## RPS23A, Small ribosomal subunit protein uS12, Candida albicans

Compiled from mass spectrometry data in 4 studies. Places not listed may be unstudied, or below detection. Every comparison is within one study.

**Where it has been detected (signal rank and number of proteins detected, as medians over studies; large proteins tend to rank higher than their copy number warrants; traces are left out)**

  cultured cells | rank 160 of 3600 (3 studies, 160 to 180)
  bone marrow-derived macrophages (Mus musculus with Candida albicans) | rank 460 of 9300 (1 study)

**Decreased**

  Candida albicans SC5314 cells; Lee medium vs YNB minimal medium: 1.9-fold (n=4)